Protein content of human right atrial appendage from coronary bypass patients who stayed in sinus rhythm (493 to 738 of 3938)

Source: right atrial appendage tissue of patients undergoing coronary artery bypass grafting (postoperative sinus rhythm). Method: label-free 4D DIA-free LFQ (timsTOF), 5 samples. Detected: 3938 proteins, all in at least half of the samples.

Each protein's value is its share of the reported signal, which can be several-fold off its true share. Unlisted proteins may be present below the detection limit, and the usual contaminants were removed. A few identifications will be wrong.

Glypican-1 (GPC1) [P35052]: 340 ppm; Protein S100-A13 (S100A13) [Q99584]: 340 ppm; Reticulon-3 (RTN3) [O95197]: 340 ppm, detected in 4 of 5; Electron transfer flavoprotein-ubiquinone oxidoreductase, mitochondrial (ETFDH) [Q16134]: 340 ppm; Synaptic vesicle membrane protein VAT-1 homolog (VAT1) [Q99536]: 340 ppm; Sarcoplasmic reticulum histidine-rich calcium-binding protein (HRC) [P23327]: 330 ppm; Immunoglobulin heavy constant gamma 4 (IGHG4) [P01861]: 330 ppm; Serine/threonine-protein phosphatase PP1-beta catalytic subunit (PPP1CB) [P62140]: 330 ppm; Collagen alpha-1(XV) chain (COL15A1) [P39059]: 330 ppm; Nidogen-1 (NID1) [P14543]: 330 ppm; Heterogeneous nuclear ribonucleoprotein U (HNRNPU) [Q00839]: 330 ppm; Fibroleukin (FGL2) [Q14314]: 330 ppm; Heterogeneous nuclear ribonucleoprotein H (HNRNPH1) [P31943]: 330 ppm; Dermatopontin (DPT) [Q07507]: 330 ppm; Adenosine 5'-monophosphoramidase HINT1 (HINT1) [P49773]: 330 ppm; Thioredoxin (TXN) [P10599]: 330 ppm; Gap junction alpha-1 protein (GJA1) [P17302]: 330 ppm; Basigin (BSG) [P35613]: 330 ppm; NADH dehydrogenase [ubiquinone] 1 alpha subcomplex subunit 6 (NDUFA6) [P56556]: 330 ppm; Amino acid transporter heavy chain SLC3A2 (SLC3A2) [P08195]: 330 ppm; CD9 antigen (CD9) [P21926]: 330 ppm; Alpha-parvin (PARVA) [Q9NVD7]: 330 ppm; Protein S100-A6 (S100A6) [P06703]: 330 ppm; Dynein light chain 2, cytoplasmic (DYNLL2) [Q96FJ2]: 330 ppm; Ezrin (EZR) [P15311]: 320 ppm; Oxygen-dependent coproporphyrinogen-III oxidase, mitochondrial (CPOX) [P36551]: 320 ppm; Long-chain-fatty-acid--CoA ligase 1 (ACSL1) [P33121]: 320 ppm; Immunoglobulin kappa variable 3-20 (IGKV3-20) [P01619]: 320 ppm; Methylmalonate-semialdehyde/malonate-semialdehyde dehydrogenase [acylating], mitochondrial (ALDH6A1) [Q02252]: 320 ppm; Eukaryotic translation initiation factor 2 subunit 2 (EIF2S2) [P20042]: 320 ppm.
UTP--glucose-1-phosphate uridylyltransferase (UGP2) [Q16851]: 320 ppm; Adiponectin (ADIPOQ) [Q15848]: 320 ppm; Glutathione S-transferase Mu 3 (GSTM3) [P21266]: 320 ppm; Glyoxylate reductase/hydroxypyruvate reductase (GRHPR) [Q9UBQ7]: 310 ppm; Large ribosomal subunit protein P2 (RPLP2) [P05387]: 310 ppm; Delta-1-pyrroline-5-carboxylate dehydrogenase, mitochondrial (ALDH4A1) [P30038]: 310 ppm; Nebulin (NEB) [P20929]: 310 ppm; Myosin regulatory light polypeptide 9 (MYL9) [P24844]: 310 ppm; Centromere/kinetochore protein zw10 homolog (ZW10) [O43264]: 310 ppm; Heterogeneous nuclear ribonucleoprotein K (HNRNPK) [P61978]: 310 ppm; NADH dehydrogenase [ubiquinone] 1 beta subcomplex subunit 1 (NDUFB1) [O75438]: 310 ppm; Sister chromatid cohesion protein PDS5 homolog B (PDS5B) [Q9NTI5]: 300 ppm; EH domain-containing protein 3 (EHD3) [Q9NZN3]: 300 ppm; Vesicle-associated membrane protein-associated protein A (VAPA) [Q9P0L0]: 300 ppm; F-actin-capping protein subunit alpha-2 (CAPZA2) [P47755]: 300 ppm; Ubiquitin-like modifier-activating enzyme 1 (UBA1) [P22314]: 300 ppm; Small ribosomal subunit protein uS2 (RPSA) [P08865]: 300 ppm; Myosin regulatory light chain 12A (MYL12A/MYL12B) [P19105]: 300 ppm; Dystroglycan 1 (DAG1) [Q14118]: 300 ppm; Telethonin (TCAP) [O15273]: 300 ppm; Peptidyl-prolyl cis-trans isomerase F, mitochondrial (PPIF) [P30405]: 300 ppm; Ankyrin repeat domain-containing protein 1 (ANKRD1) [Q15327]: 300 ppm; Aldo-keto reductase family 1 member A1 (AKR1A1) [P14550]: 290 ppm; Keratin, type I cytoskeletal 19 (KRT19) [P08727]: 290 ppm; Histidine-rich glycoprotein (HRG) [P04196]: 290 ppm; Glycogen debranching enzyme (AGL) [P35573]: 290 ppm; Bone morphogenetic protein 10 (BMP10) [O95393]: 290 ppm; Unconventional myosin-Ic (MYO1C) [O00159]: 290 ppm; Tubulointerstitial nephritis antigen-like (TINAGL1) [Q9GZM7]: 290 ppm; EGF-containing fibulin-like extracellular matrix protein 1 (EFEMP1) [Q12805]: 290 ppm.
Plectin (PLEC) [Q15149]: 290 ppm; Asporin (ASPN) [Q9BXN1]: 290 ppm; Elongation factor 1-gamma (EEF1G) [P26641]: 290 ppm; Protein S100-A4 (S100A4) [P26447]: 290 ppm; ATP-dependent 6-phosphofructokinase, platelet type (PFKP) [Q01813]: 290 ppm; Guanine nucleotide-binding protein G(I)/G(S)/G(T) subunit beta-2 (GNB2) [P62879]: 290 ppm; Atypical kinase COQ8A, mitochondrial (COQ8A) [Q8NI60]: 290 ppm; EH domain-containing protein 4 (EHD4) [Q9H223]: 290 ppm; Poly(rC)-binding protein 1 (PCBP1) [Q15365]: 290 ppm; Tubulin alpha-4A chain (TUBA4A) [P68366]: 290 ppm; 4-trimethylaminobutyraldehyde dehydrogenase (ALDH9A1) [P49189]: 290 ppm; Serine/arginine-rich splicing factor 7 (SRSF7) [Q16629]: 290 ppm; Chloride intracellular channel protein 2 (CLIC2) [O15247]: 280 ppm; Ras-related protein Rab-7a (RAB7A) [P51149]: 280 ppm; Calcium/calmodulin-dependent protein kinase type II subunit beta (CAMK2B) [Q13554]: 280 ppm; Lysozyme C (LYZ) [P61626]: 280 ppm; Cytochrome b (MT-CYB) [P00156]: 280 ppm, detected in 4 of 5; MICOS complex subunit MIC26 (APOO) [Q9BUR5]: 280 ppm; Elongation factor 1-beta (EEF1B2) [P24534]: 280 ppm; Sorting and assembly machinery component 50 homolog (SAMM50) [Q9Y512]: 280 ppm; BAG family molecular chaperone regulator 3 (BAG3) [O95817]: 280 ppm; Tropomodulin-1 (TMOD1) [P28289]: 280 ppm; Elongation factor G, mitochondrial (GFM1) [Q96RP9]: 280 ppm; Aspartyl/asparaginyl beta-hydroxylase (ASPH) [Q12797]: 280 ppm; Junction plakoglobin (JUP) [P14923]: 280 ppm; Ceruloplasmin (CP) [P00450]: 280 ppm; Collagen alpha-1(XVIII) chain (COL18A1) [P39060]: 280 ppm; Pyruvate dehydrogenase protein X component, mitochondrial (PDHX) [O00330]: 270 ppm; Eukaryotic translation initiation factor 5A-1 (EIF5A/EIF5AL1/EIF5A2) [P63241]: 270 ppm; 5'(3')-deoxyribonucleotidase, cytosolic type (NT5C) [Q8TCD5]: 270 ppm.
Neutral alpha-glucosidase AB (GANAB) [Q14697]: 270 ppm; Inorganic pyrophosphatase 2, mitochondrial (PPA2) [Q9H2U2]: 270 ppm; Proteasome subunit alpha type-6 (PSMA6) [P60900]: 270 ppm; PDZ and LIM domain protein 1 (PDLIM1) [O00151]: 270 ppm; Complement C4-B (C4B) [P0C0L5]: 270 ppm; Microfibril-associated glycoprotein 4 (MFAP4) [P55083]: 270 ppm; Complement component C9 (C9) [P02748]: 270 ppm; Cysteine-rich protein 1 (CRIP1) [P50238]: 270 ppm; Nesprin-2 (SYNE2) [Q8WXH0]: 270 ppm; Immunoglobulin kappa variable 4-1 (IGKV4-1) [P06312]: 270 ppm; NADH dehydrogenase [ubiquinone] iron-sulfur protein 5 (NDUFS5) [O43920]: 270 ppm; Alpha-2-macroglobulin (A2M) [P01023]: 270 ppm; Microsomal glutathione S-transferase 2 (MGST2) [Q99735]: 270 ppm, detected in 4 of 5; DNA-dependent protein kinase catalytic subunit (PRKDC) [P78527]: 270 ppm; Heat shock protein beta-7 (HSPB7) [Q9UBY9]: 270 ppm; 14-3-3 protein theta (YWHAQ) [P27348]: 270 ppm; Vascular endothelial growth factor receptor 1 (FLT1) [P17948]: 270 ppm; Haloacid dehalogenase-like hydrolase domain-containing 5 (HDHD5) [Q9BXW7]: 270 ppm; Dihydropyrimidinase-related protein 3 (DPYSL3) [Q14195]: 270 ppm; Ras-related protein Rab-2A (RAB2A) [P61019]: 270 ppm; Histone-lysine N-methyltransferase SMYD1 (SMYD1) [Q8NB12]: 270 ppm; Immunoglobulin kappa variable 2-29 (IGKV2-29/IGKV2D-29) [A2NJV5]: 270 ppm; Epoxide hydrolase 1 (EPHX1) [P07099]: 260 ppm; Glycogen phosphorylase, muscle form (PYGM) [P11217]: 260 ppm; D-dopachrome decarboxylase (DDT/DDTL) [P30046]: 260 ppm; Neutrophil defensin 3 (DEFA3/DEFA1) [P59666]: 260 ppm; Tripartite motif-containing protein 54 (TRIM54) [Q9BYV2]: 260 ppm; Major prion protein (PRNP) [P04156]: 260 ppm; Receptor expression-enhancing protein 5 (REEP5) [Q00765]: 260 ppm; Zinc finger and SCAN domain-containing protein 18 (ZSCAN18) [Q8TBC5]: 260 ppm.
Complement factor B (CFB) [P00751]: 260 ppm; cAMP-dependent protein kinase type II-alpha regulatory subunit (PRKAR2A) [P13861]: 260 ppm; Serine/threonine-protein phosphatase 2A catalytic subunit alpha isoform (PPP2CA) [P67775]: 260 ppm; Very-long-chain 3-oxoacyl-CoA reductase (HSD17B12) [Q53GQ0]: 260 ppm; Small ribosomal subunit protein eS12 (RPS12) [P25398]: 260 ppm; Isocitrate dehydrogenase [NAD] subunit gamma, mitochondrial (IDH3G) [P51553]: 260 ppm; Peptidyl-prolyl cis-trans isomerase B (PPIB) [P23284]: 260 ppm; Beta-2-microglobulin (B2M) [P61769]: 260 ppm; Splicing factor, proline- and glutamine-rich (SFPQ) [P23246]: 260 ppm; Tyrosine-protein kinase JAK1 (JAK1) [P23458]: 260 ppm; Adenosine 5'-monophosphoramidase HINT2 (HINT2) [Q9BX68]: 260 ppm; Carnitine O-acetyltransferase (CRAT) [P43155]: 260 ppm; Fatty acid-binding protein 5 (FABP5) [Q01469]: 250 ppm; F-actin-capping protein subunit beta (CAPZB) [P47756]: 250 ppm; ADP-ribosylation factor 4 (ARF4) [P18085]: 250 ppm; Extracellular superoxide dismutase [Cu-Zn] (SOD3) [P08294]: 250 ppm; TBC1 domain family member 5 (TBC1D5) [Q92609]: 250 ppm; Small ribosomal subunit protein uS7 (RPS5) [P46782]: 250 ppm; Early endosome antigen 1 (EEA1) [Q15075]: 250 ppm; Prosaposin (PSAP) [P07602]: 250 ppm; Protein transport protein Sec31A (SEC31A) [O94979]: 250 ppm; Annexin A4 (ANXA4) [P09525]: 250 ppm; Peptidyl-glycine alpha-amidating monooxygenase (PAM) [P19021]: 250 ppm; Aquaporin-1 (AQP1) [P29972]: 250 ppm; Medium-chain acyl-CoA ligase ACSF2, mitochondrial (ACSF2) [Q96CM8]: 250 ppm; Putative heat shock protein HSP 90-beta 2 (HSP90AB2P) [Q58FF8]: 250 ppm; Mitochondrial carrier homolog 2 (MTCH2) [Q9Y6C9]: 250 ppm; Phosphopantothenate--cysteine ligase (PPCS) [Q9HAB8]: 250 ppm, detected in 4 of 5; Vitamin D-binding protein (GC) [P02774]: 250 ppm; MICOS complex subunit MIC13 (MICOS13) [Q5XKP0]: 250 ppm.
Heterogeneous nuclear ribonucleoprotein D0 (HNRNPD) [Q14103]: 250 ppm; Histone H1.2 (H1-2/H1-4/H1-3) [P16403]: 250 ppm, detected in 4 of 5; Prenylcysteine oxidase 1 (PCYOX1) [Q9UHG3]: 250 ppm; Pre-mRNA-processing-splicing factor 8 (PRPF8) [Q6P2Q9]: 250 ppm; Vesicle-associated membrane protein 3 (VAMP3) [Q15836]: 250 ppm; Regulator of microtubule dynamics protein 1 (RMDN1) [Q96DB5]: 250 ppm; Cadherin-2 (CDH2) [P19022]: 240 ppm; Complement factor H-related protein 1 (CFHR1) [Q03591]: 240 ppm; Methanethiol oxidase (SELENBP1) [Q13228]: 240 ppm; Lactoylglutathione lyase (GLO1) [Q04760]: 240 ppm; Putative hydrolase DDAH2 (DDAH2) [O95865]: 240 ppm; Adenylyl cyclase-associated protein 1 (CAP1) [Q01518]: 240 ppm; Plakophilin-2 (PKP2) [Q99959]: 240 ppm; Prolow-density lipoprotein receptor-related protein 1 (LRP1) [Q07954]: 240 ppm; Ubiquitin-conjugating enzyme E2 N (UBE2N/UBE2NL) [P61088]: 240 ppm; Actin-related protein 3 (ACTR3) [P61158]: 240 ppm; Myosin light chain kinase 3 (MYLK3) [Q32MK0]: 240 ppm; Immunoglobulin heavy variable 4-34 (IGHV4-34/IGHV4-38-2/IGHV4-30-4/…) [P06331]: 240 ppm; Apolipoprotein C-III (APOC3) [P02656]: 240 ppm; Heat shock protein beta-3 (HSPB3) [Q12988]: 240 ppm; Kininogen-1 (KNG1) [P01042]: 240 ppm; Cytochrome c oxidase subunit 6C (COX6C) [P09669]: 240 ppm; Nuclear pore complex protein Nup88 (NUP88) [Q99567]: 240 ppm; S-formylglutathione hydrolase (ESD) [P10768]: 240 ppm; Eukaryotic initiation factor 4A-II (EIF4A2) [Q14240]: 240 ppm; Tryptase alpha/beta-1 (TPSAB1/TPSB2) [Q15661]: 230 ppm; Proteasome subunit beta type-1 (PSMB1) [P20618]: 230 ppm; Elongation factor 1-delta (EEF1D) [P29692]: 230 ppm; Serine/threonine-protein phosphatase 2A 65 kDa regulatory subunit A alpha isoform (PPP2R1A) [P30153]: 230 ppm; NADH-ubiquinone oxidoreductase chain 4 (MT-ND4) [P03905]: 230 ppm.
Band 4.1-like protein 2 (EPB41L2) [O43491]: 230 ppm; Nucleophosmin (NPM1) [P06748]: 230 ppm; Isochorismatase domain-containing protein 2 (ISOC2) [Q96AB3]: 230 ppm; Isoleucine--tRNA ligase, mitochondrial (IARS2) [Q9NSE4]: 230 ppm; Ras-related protein Rab-5B (RAB5B) [P61020]: 230 ppm; Acyl-coenzyme A thioesterase 9, mitochondrial (ACOT9) [Q9Y305]: 230 ppm; Chloride intracellular channel protein 1 (CLIC1) [O00299]: 230 ppm; Myosin-10 (MYH10) [P35580]: 230 ppm; Isochorismatase domain-containing protein 1 (ISOC1) [Q96CN7]: 230 ppm; HLA class I histocompatibility antigen, A alpha chain (HLA-A) [P04439]: 230 ppm; Methylcrotonoyl-CoA carboxylase beta chain, mitochondrial (MCCC2) [Q9HCC0]: 230 ppm; Isovaleryl-CoA dehydrogenase, mitochondrial (IVD) [P26440]: 230 ppm; Aldehyde dehydrogenase 1A1 (ALDH1A1) [P00352]: 230 ppm; Serpin B6 (SERPINB6) [P35237]: 230 ppm; Protein ERGIC-53 (LMAN1) [P49257]: 230 ppm; Adapter SH3BGRL (SH3BGRL) [O75368]: 230 ppm; Inter-alpha-trypsin inhibitor heavy chain H2 (ITIH2) [P19823]: 230 ppm; Laminin subunit alpha-5 (LAMA5) [O15230]: 230 ppm; Apolipoprotein A-II (APOA2) [P02652]: 230 ppm; Nucleoprotein TPR (TPR) [P12270]: 230 ppm; Xin actin-binding repeat-containing protein 1 (XIRP1) [Q702N8]: 220 ppm; Phosphatidate cytidylyltransferase 2 (CDS2) [O95674]: 220 ppm; Integrin alpha-6 (ITGA6) [P23229]: 220 ppm; U5 small nuclear ribonucleoprotein 200 kDa helicase (SNRNP200) [O75643]: 220 ppm; OCIA domain-containing protein 1 (OCIAD1) [Q9NX40]: 220 ppm; Protein S100-A11 (S100A11) [P31949]: 220 ppm; Heterogeneous nuclear ribonucleoproteins C1/C2 (HNRNPC/HNRNPCL4/HNRNPCL1/…) [P07910]: 220 ppm; Calpain-1 catalytic subunit (CAPN1) [P07384]: 220 ppm; cAMP-dependent protein kinase catalytic subunit alpha (PRKACA) [P17612]: 220 ppm; B-cell receptor-associated protein 31 (BCAP31) [P51572]: 220 ppm.
T-complex protein 1 subunit delta (CCT4) [P50991]: 220 ppm; ADP-ribose glycohydrolase MACROD1 (MACROD1) [Q9BQ69]: 220 ppm; Rho-related GTP-binding protein RhoC (RHOC) [P08134]: 220 ppm; Talin-1 (TLN1) [Q9Y490]: 220 ppm; Biotin--protein ligase (HLCS) [P50747]: 220 ppm, detected in 4 of 5; NAD(P)H-hydrate epimerase (NAXE) [Q8NCW5]: 220 ppm; Glutathione S-transferase Mu 2 (GSTM2) [P28161]: 220 ppm; Keratin, type II cytoskeletal 7 (KRT7) [P08729]: 220 ppm; Enoyl-CoA delta isomerase 2 (ECI2) [O75521]: 220 ppm; Alpha-aminoadipic semialdehyde dehydrogenase (ALDH7A1) [P49419]: 220 ppm; Kinesin-like protein KIF15 (KIF15) [Q9NS87]: 220 ppm, detected in 4 of 5; Sorbin and SH3 domain-containing protein 1 (SORBS1) [Q9BX66]: 220 ppm; Cytochrome b5 type B (CYB5B) [O43169]: 220 ppm; Immunoglobulin heavy constant mu (IGHM) [P01871]: 220 ppm; Rab GDP dissociation inhibitor beta (GDI2) [P50395]: 220 ppm; Heat shock-related 70 kDa protein 2 (HSPA2) [P54652]: 210 ppm; Short/branched chain specific acyl-CoA dehydrogenase, mitochondrial (ACADSB) [P45954]: 210 ppm; Alpha-sarcoglycan (SGCA) [Q16586]: 210 ppm; Heterogeneous nuclear ribonucleoprotein A3 (HNRNPA3) [P51991]: 210 ppm; Large ribosomal subunit protein uL10 (RPLP0/RPLP0P6) [P05388]: 210 ppm; Tryptophan--tRNA ligase, cytoplasmic (WARS1) [P23381]: 210 ppm; Leucine-rich PPR motif-containing protein, mitochondrial (LRPPRC) [P42704]: 210 ppm; T-complex protein 1 subunit gamma (CCT3) [P49368]: 210 ppm; Aminopeptidase B (RNPEP) [Q9H4A4]: 210 ppm; Target of Nesh-SH3 (ABI3BP) [Q7Z7G0]: 210 ppm; 14-3-3 protein beta/alpha (YWHAB) [P31946]: 210 ppm; T-complex protein 1 subunit epsilon (CCT5) [P48643]: 210 ppm; Acyl-coenzyme A diphosphatase FITM2 (FITM2) [Q8N6M3]: 210 ppm, detected in 3 of 5; Dolichyl-diphosphooligosaccharide--protein glycosyltransferase subunit 2 (RPN2) [P04844]: 210 ppm; Palmitoyl-protein thioesterase ABHD10, mitochondrial (ABHD10) [Q9NUJ1]: 210 ppm.
Ras-related protein Rap-1A (RAP1A) [P62834]: 210 ppm; Propionyl-CoA carboxylase beta chain, mitochondrial (PCCB) [P05166]: 210 ppm; Galectin-3-binding protein (LGALS3BP) [Q08380]: 210 ppm; Microtubule-associated protein 4 (MAP4) [P27816]: 210 ppm; Guanine nucleotide-binding protein G(I)/G(S)/G(O) subunit gamma-12 (GNG12) [Q9UBI6]: 210 ppm; Palladin (PALLD) [Q8WX93]: 210 ppm.